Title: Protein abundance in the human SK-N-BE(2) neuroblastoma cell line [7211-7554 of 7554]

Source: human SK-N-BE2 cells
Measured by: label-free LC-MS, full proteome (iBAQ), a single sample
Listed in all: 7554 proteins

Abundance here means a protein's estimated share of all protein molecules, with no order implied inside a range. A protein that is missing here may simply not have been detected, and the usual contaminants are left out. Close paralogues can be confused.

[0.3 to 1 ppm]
Peroxisomal acyl-coenzyme A oxidase 3 (ACOX3); Long-chain-fatty-acid--CoA ligase 6 (ACSL6); Adhesion G protein-coupled receptor A2 (ADGRA2); Activity-dependent neuroprotector homeobox protein 2 (ADNP2); AFG2-interacting ribosome maturation factor (AIRIM); Mineralization regulator ANKH (ANKH); Anoctamin-10 (ANO10); AP-5 complex subunit beta-1 (AP5B1); Amyloid-beta A4 precursor protein-binding family A member 1 (APBA1); Rho GTPase-activating protein 10 (ARHGAP10); Rho GTPase-activating protein 31 (ARHGAP31); Polycomb group protein ASXL1 (ASXL1); Protein Atg16l2 (ATG16L2); Cysteine protease ATG4A (ATG4A); Probable phospholipid-transporting ATPase IIB (ATP9B); Axin-1 (AXIN1); Bromo adjacent homology domain-containing 1 protein (BAHD1); Basal cell adhesion molecule (BCAM); Golgin-45 (BLZF1); Breast cancer type 1 susceptibility protein (BRCA1).
Calcium/calmodulin-dependent protein kinase kinase 1 (CAMKK1); Caspase-10 (CASP10); Coiled-coil domain-containing protein 138 (CCDC138); Coiled-coil domain-containing protein 186 (CCDC186); T-cell surface glycoprotein CD1b (CD1B); Major centromere autoantigen B (CENPB); Centromere protein V (CENPV); Centrosomal protein of 135 kDa (CEP135); Centrosome-associated protein CEP250 (CEP250); Centrosomal protein of 57 kDa (CEP57); CCR4-NOT transcription complex subunit 8 (CNOT8); Carbamoyl-phosphate synthase [ammonia], mitochondrial (CPS1); Peroxisomal carnitine O-octanoyltransferase (CROT); Chondroitin sulfate N-acetylgalactosaminyltransferase 2 (CSGALNACT2); CTD small phosphatase-like protein 2 (CTDSPL2); CYFIP-related Rac1 interactor A (CYRIA); DENN domain-containing protein 1B (DENND1B); DENN domain-containing protein 5B (DENND5B); Putative pre-mRNA-splicing factor ATP-dependent RNA helicase DHX32 (DHX32); Divergent protein kinase domain 2A (DIPK2A).
Disks large homolog 2 (DLG2); Disks large homolog 5 (DLG5); Deoxynucleotidyltransferase terminal-interacting protein 2 (DNTTIP2); Docking protein 1 (DOK1); EGF-containing fibulin-like extracellular matrix protein 1 (EFEMP1); Ecto-NOX disulfide-thiol exchanger 1 (ENOX1); Ectopic P granules protein 5 homolog (EPG5); Endoplasmic reticulum aminopeptidase 2 (ERAP2); Serine/threonine-protein kinase/endoribonuclease IRE1 (ERN1); Protein EURL homolog (EURL); Protein FAM117A (FAM117A); Protein FAM83G (FAM83G); F-box/LRR-repeat protein 8 (FBXL8); F-box only protein 11 (FBXO11); Fibroblast growth factor receptor 4 (FGFR4); Polyphosphoinositide phosphatase (FIG4); FERM domain-containing protein 4A (FRMD4A); G-protein-signaling modulator 2 (GPSM2); G protein-coupled receptor kinase 5 (GRK5); Hemogen (HEMGN).
MTRF1L release factor glutamine methyltransferase (HEMK1); Heparan-alpha-glucosaminide N-acetyltransferase (HGSNAT); Protein Hook homolog 1 (HOOK1); Protein Hook homolog 2 (HOOK2); Basement membrane-specific heparan sulfate proteoglycan core protein (HSPG2); Hyccin (HYCC1); ICOS ligand (ICOSLG); Alpha-L-iduronidase (IDUA); L-amino-acid oxidase (IL4I1); Inhibitor of growth protein 4 (ING4); Insulin receptor (INSR); Kelch repeat and BTB domain-containing protein 8 (KBTBD8); Kinesin-like protein KIF13A (KIF13A); Kinesin-like protein KIF18A (KIF18A); Kelch-like protein 11 (KLHL11); Kelch-like protein 18 (KLHL18); Kelch-like protein 36 (KLHL36); Leucine-rich repeat-containing protein 25 (LRRC25); Volume-regulated anion channel subunit LRRC8B (LRRC8B); Melanoma-associated antigen D4 (MAGED4).
MAP/microtubule affinity-regulating kinase 4 (MARK4); Multiple epidermal growth factor-like domains protein 8 (MEGF8); Protein AF-10 (MLLT10); Molybdenum cofactor biosynthesis protein 1 (MOCS1); MSL complex subunit 3 (MSL3); Myotubularin (MTM1); Myotubularin-related protein 10 (MTMR10); Myosin-2 (MYH2); NEDD4-binding protein 2-like 1 (N4BP2L1); Nck-associated protein 5-like (NCKAP5L); E3 ubiquitin-protein ligase NEDD4-like (NEDD4L); NF-kappa-B inhibitor beta (NFKBIB); NF-kappa-B inhibitor-like protein 1 (NFKBIL1); NLR family CARD domain-containing protein 3 (NLRC3); Neurogenic locus notch homolog protein 2 (NOTCH2); Nuclear receptor subfamily 1 group D member 2 (NR1D2); Origin recognition complex subunit 1 (ORC1); Palladin (PALLD); Protein mono-ADP-ribosyltransferase PARP8 (PARP8); InaD-like protein (PATJ).
Protocadherin alpha-6 (PCDHA6); Protein piccolo (PCLO); Pecanex-like protein 3 (PCNX3); Protein PEAK3 (PEAK3); Period circadian protein homolog 2 (PER2); Post-GPI attachment to proteins factor 6 (PGAP6); Lysine-specific demethylase PHF2 (PHF2); PHD finger protein 20-like protein 1 (PHF20L1); GPI ethanolamine phosphate transferase 2, catalytic subunit (PIGG); Phosphatidylinositol 4,5-bisphosphate 3-kinase catalytic subunit gamma isoform (PIK3CG); Phospholipase D1 (PLD1); Phospholipase D2 (PLD2); Pleckstrin homology domain-containing family A member 2 (PLEKHA2); Periplakin (PPL); Protein phosphatase 1 regulatory subunit 15B (PPP1R15B); Serine/threonine-protein phosphatase 2A regulatory subunit B'' subunit beta (PPP2R3B); PR domain zinc finger protein 4 (PRDM4); Protein-tyrosine kinase 2-beta (PTK2B); Receptor-type tyrosine-protein phosphatase kappa (PTPRK); Glycogen phosphorylase, muscle form (PYGM).
RNA-binding protein 4B (RBM4B); Retroelement silencing factor 1 (RESF1); RING finger protein 145 (RNF145); Runt-related transcription factor 2 (RUNX2); S100P-binding protein (S100PBP); Splicing factor, arginine/serine-rich 19 (SCAF1); Semaphorin-4D (SEMA4D); SH2B adapter protein 2 (SH2B2); Protein SHQ1 homolog (SHQ1); Spindle and kinetochore-associated protein 2 (SKA2); Solute carrier family 22 member 23 (SLC22A23); Solute carrier family 38 member 10 (SLC38A10); Proton-coupled folate transporter (SLC46A1); Cystine/glutamate transporter (SLC7A11); Structure-specific endonuclease subunit SLX4 (SLX4); Stromal membrane-associated protein 1 (SMAP1); Protein-lysine N-methyltransferase SMYD4 (SMYD4); Sterol O-acyltransferase 1 (SOAT1); Nuclear autoantigen Sp-100 (SP100); Sperm-associated antigen 1 (SPAG1).
Sphingosine kinase 2 (SPHK2); SUN domain-containing ossification factor (SUCO); Sulfotransferase 1A1 (SULT1A1); Synaptojanin-2 (SYNJ2); KICSTOR complex protein SZT2 (SZT2); Tax1-binding protein 3 (TAX1BP3); TBC1 domain family member 9 (TBC1D9); TBCC domain-containing protein 1 (TBCCD1); F-box-like/WD repeat-containing protein TBL1X (TBL1X); Trichoplein keratin filament-binding protein (TCHP); Methylcytosine dioxygenase TET2 (TET2); Protein THEMIS2 (THEMIS2); Thymidine kinase 2, mitochondrial (TK2); Transmembrane protein 131-like (TMEM131L); Protein O-mannosyl-transferase TMEM260 (TMEM260); Tumor necrosis factor alpha-induced protein 3 (TNFAIP3); TNF receptor-associated factor 4 (TRAF4); Tripartite motif-containing protein 29 (TRIM29); Tripartite motif-containing protein 59 (TRIM59); E3 ubiquitin-protein ligase TRIM8 (TRIM8).
Tastin (TROAP); t-SNARE domain-containing protein 1 (TSNARE1); Tetratricopeptide repeat protein 14 (TTC14); Tuftelin (TUFT1); Thioredoxin domain-containing protein 11 (TXNDC11); Ubiquitin carboxyl-terminal hydrolase 35 (USP35); Utrophin (UTRN); Very low-density lipoprotein receptor (VLDLR); Intermembrane lipid transfer protein VPS13B (VPS13B); WD repeat-containing protein 25 (WDR25); WD repeat-containing protein 46 (WDR46); Protein KIBRA (WWC1); NEDD4-like E3 ubiquitin-protein ligase WWP1 (WWP1); Carbohydrate deacetylase (YDJC); Zinc finger and BTB domain-containing protein 1 (ZBTB1); Zinc finger protein 3 homolog (ZFP3); Zinc finger translocation-associated protein (ZFTA); 5'-3' DNA helicase ZGRF1 (ZGRF1); Zinc fingers and homeoboxes protein 1, isoform 2 (ZHX1-C8orf76/C8orf76); Zinc finger MYM-type protein 6 (ZMYM6).
Putative zinc finger protein 286B (ZNF286B); Zinc finger protein 292 (ZNF292); Zinc finger protein 407 (ZNF407); Zinc finger protein 423 (ZNF423); Zinc finger protein 646 (ZNF646); Zinc finger protein 800 (ZNF800); Zinc finger protein 92 (ZNF92).

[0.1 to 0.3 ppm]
A6NP81; Long-chain-fatty-acid--CoA ligase 5 (ACSL5); Double-stranded RNA-specific editase 1 (ADARB1); Adenylosuccinate synthetase isozyme 1 (ADSS1); Actin filament-associated protein 1-like 2 (AFAP1L2); A-kinase anchor protein 6 (AKAP6); Centrosome-associated protein ALMS1 (ALMS1); Ankyrin repeat domain-containing protein 34A (ANKRD34A); Brefeldin A-inhibited guanine nucleotide-exchange protein 3 (ARFGEF3); Rho guanine nucleotide exchange factor 26 (ARHGEF26); Ankyrin repeat and SOCS box protein 8 (ASB8); Histone-lysine N-methyltransferase ASH1L (ASH1L); Polyamine-transporting ATPase 13A2 (ATP13A2); Bcl-2-like protein 12 (BCL2L12); CDK5 and ABL1 enzyme substrate 2 (CABLES2); Caspase-8 (CASP8); Coiled-coil domain-containing protein 102A (CCDC102A); Centrosomal protein CCDC61 (CCDC61); Coiled-coil alpha-helical rod protein 1 (CCHCR1).
Cyclin-Q (CCNQ); Cadherin EGF LAG seven-pass G-type receptor 1 (CELSR1); Cadherin EGF LAG seven-pass G-type receptor 3 (CELSR3); Centrosomal protein of 152 kDa (CEP152); H(+)/Cl(-) exchange transporter 6 (CLCN6); Cap-specific mRNA (nucleoside-2'-O-)-methyltransferase 2 (CMTR2); Cordon-bleu protein-like 1 (COBLL1); EF-hand calcium-binding domain-containing protein 4B (CRACR2A); Pro-cathepsin H (CTSH); Disheveled-associated activator of morphogenesis 1 (DAAM1); DNA cross-link repair 1A protein (DCLRE1A); Protein artemis (DCLRE1C); Epithelial discoidin domain-containing receptor 1 (DDR1); Probable ATP-dependent RNA helicase DDX60 (DDX60); Inactive dipeptidyl peptidase 10 (DPP10); Desmocollin-2 (DSC2); Desmoglein-3 (DSG3); Segment polarity protein dishevelled homolog DVL-1 (DVL1/DVL1P1); Transcription factor E2F8 (E2F8).
Peroxisomal bifunctional enzyme (EHHADH); Protein FAM83B (FAM83B); F-BAR domain only protein 2 (FCHO2); FYVE, RhoGEF and PH domain-containing protein 6 (FGD6); Frizzled-6 (FZD6); Gasdermin-A (GSDMA); Headcase protein homolog (HECA); E3 ubiquitin-protein ligase HECW2 (HECW2); Zinc finger protein 40 (HIVEP1); IGF-like family receptor 1 (IGFLR1); Inner centromere protein (INCENP); Interleukin-1 receptor-associated kinase 3 (IRAK3); Integrin beta-7 (ITGB7); Inositol-trisphosphate 3-kinase C (ITPKC); Inositol 1,4,5-trisphosphate-gated calcium channel ITPR2 (ITPR2); Inositol 1,4,5-trisphosphate-gated calcium channel ITPR3 (ITPR3); Protein Jade-1 (JADE1); Protein Jade-3 (JADE3); Tyrosine-protein kinase JAK2 (JAK2).
Janus kinase and microtubule-interacting protein 1 (JAKMIP1); Jerky protein homolog-like (JRKL); Kalirin (KALRN); Katanin-interacting protein (KATNIP); Lysine-specific demethylase 5B (KDM5B); Kinesin-like protein KIF16B (KIF16B); Krueppel-like factor 10 (KLF10); La-related protein 1B (LARP1B); Leucine-rich repeats and immunoglobulin-like domains protein 2 (LRIG2); Low-density lipoprotein receptor-related protein 5 (LRP5); Low-density lipoprotein receptor-related protein 8 (LRP8); Leucine-rich repeat-containing protein 28 (LRRC28); Mitogen-activated protein kinase kinase kinase 20 (MAP3K20); Mitogen-activated protein kinase kinase kinase 5 (MAP3K5); Germinal-center associated nuclear protein (MCM3AP); Probable methyltransferase-like protein 25 (METTL25); Major facilitator superfamily domain-containing protein 12 (MFSD12); DNA mismatch repair protein Mlh3 (MLH3); Myosin-6 (MYH6).
Unconventional myosin-Vb (MYO5B); Inactive N-acetylated-alpha-linked acidic dipeptidase-like protein 2 (NAALADL2); Neurobeachin-like protein 1 (NBEAL1); Necdin (NDN); Nuclear receptor subfamily 1 group H member 2 (NR1H2); Histone-lysine N-methyltransferase, H3 lysine-36 specific (NSD1); Nucleoredoxin (NXN); Obscurin (OBSCN); Protein mono-ADP-ribosyltransferase PARP10 (PARP10); Inactive tyrosine-protein kinase PEAK1 (PEAK1); PH domain leucine-rich repeat-containing protein phosphatase 1 (PHLPP1); GPI ethanolamine phosphate transferase 1 (PIGN); Serine/threonine-protein kinase N3 (PKN3); Pleckstrin homology domain-containing family O member 2 (PLEKHO2); DNA polymerase iota (POLI); Protein O-linked-mannose beta-1,4-N-acetylglucosaminyltransferase 2 (POMGNT2); Serine/threonine-protein phosphatase 2A regulatory subunit B'' subunit alpha (PPP2R3A); Proline-rich transmembrane protein 3 (PRRT3); PH and SEC7 domain-containing protein 4 (PSD4).
Polypyrimidine tract-binding protein 2 (PTBP2); Receptor-type tyrosine-protein phosphatase epsilon (PTPRE); Peroxidasin homolog (PXDN); Ankycorbin (RAI14); Ribonucleoprotein PTB-binding 2 (RAVER2); DNA endonuclease RBBP8 (RBBP8); Guanine nucleotide exchange factor subunit RIC1 (RIC1); Ras and Rab interactor-like protein (RINL); Zinc finger protein Rlf (RLF); Run domain Beclin-1-interacting and cysteine-rich domain-containing protein (RUBCN); RUN domain-containing protein 1 (RUNDC1); Protein SCAI (SCAI); Serpin A12 (SERPINA12); SUMO-interacting motif-containing protein 1 (SIMC1); Solute carrier family 25 member 16 (SLC25A16); Mitochondrial coenzyme A transporter SLC25A42 (SLC25A42); snRNA-activating protein complex subunit 1 (SNAPC1); Son of sevenless homolog 2 (SOS2); Transcription factor SOX-13 (SOX13).
Spermatogenesis-associated protein 13 (SPATA13); Protein phosphatase Slingshot homolog 2 (SSH2); Serine/threonine-protein kinase 35 (STK35); Synaptotagmin-2 (SYT2); Synaptotagmin-like protein 2 (SYTL2); TBC1 domain family member 2A (TBC1D2); TBC1 domain family member 31 (TBC1D31); TANK-binding kinase 1-binding protein 1 (TBKBP1); V-type proton ATPase 116 kDa subunit a 3 (TCIRG1); Telomerase protein component 1 (TEP1); Thrombospondin type-1 domain-containing protein 4 (THSD4); Tight junction protein 1 (TJP1); E3 ubiquitin-protein ligase TRIM13 (TRIM13); Probable tRNA (uracil-O(2)-)-methyltransferase (TRMT44); Tubby-related protein 4 (TULP4); Ubiquitin carboxyl-terminal hydrolase 25 (USP25); Integrator complex assembly factor WDR73 (WDR73); Protein WWC3 (WWC3); Zinc finger and BTB domain-containing protein 48 (ZBTB48).
Zinc finger X-chromosomal protein (ZFX/ZFY); Zinc finger protein 106 (ZNF106); Zinc finger-containing ubiquitin peptidase 1 (ZUP1).

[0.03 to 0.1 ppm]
Protein AHNAK2 (AHNAK2); Probable phospholipid-transporting ATPase IIA (ATP9A); Bromodomain-containing protein 1 (BRD1); C2 domain-containing protein 3 (C2CD3); Protein Daple (CCDC88C); Centrosomal protein of 295 kDa (CEP295); Centrosome and spindle pole-associated protein 1 (CSPP1); Dynein axonemal heavy chain 1 (DNAH1); Dedicator of cytokinesis protein 9 (DOCK9); Fibulin-2 (FBLN2); Fibrosin-1-like protein (FBRSL1); Transcription factor HIVEP2 (HIVEP2); Laminin subunit beta-2 (LAMB2); MORC family CW-type zinc finger protein 4 (MORC4); Myomesin-2 (MYOM2); Neurogenic locus notch homolog protein 1 (NOTCH1); Puratrophin-1 (PLEKHG4); RPA-related protein RADX (RADX); Protein Shroom3 (SHROOM3); Zinc finger protein 462 (ZNF462).

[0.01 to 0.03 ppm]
PH-interacting protein (PHIP).